## Rattus norvegicus Smarcd3 (SWI/SNF related, matrix associated, actin dependent regulator of chromatin, subfamily d, member 3) [A0A8I5ZQQ2]

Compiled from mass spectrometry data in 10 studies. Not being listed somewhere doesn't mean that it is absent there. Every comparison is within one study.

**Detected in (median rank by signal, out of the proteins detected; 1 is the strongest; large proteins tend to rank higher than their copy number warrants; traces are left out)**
INS-1E cells  rank 1100 of 10000 (1 study)
primitive heart tube  rank 2300 of 7100 (1 study)
cortical neurons  rank 2000 of 4700 (1 study)
atrial cardiomyocytes  rank 2200 of 4400 (1 study)
cardiomyocytes  rank 2800 of 4700 (2 studies)
heart  rank 3600 of 6700 (1 study)
left atrium  rank 3900 of 5600 (1 study)
neurointermediate lobe of pituitary  rank 4400 of 7000 (1 study)

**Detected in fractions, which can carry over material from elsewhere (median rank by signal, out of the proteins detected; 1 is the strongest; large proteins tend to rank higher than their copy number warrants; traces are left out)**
INS-1E cells, nucleus  rank 280 of 9300 (1 study)
INS-1E cells, membranes  rank 880 of 9300 (1 study)

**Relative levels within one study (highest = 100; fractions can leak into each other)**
fractions of INS-1E cells: nucleus 100, membranes 18, whole 13

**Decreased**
thapsigargin 200 nM (24 h) vs untreated — rat INS-1E insulinoma cells — 1.5× (n=2)

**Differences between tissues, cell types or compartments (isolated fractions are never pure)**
nucleus vs total lysate — Rattus norvegicus INS-1E cells — 7.2× higher (n=3)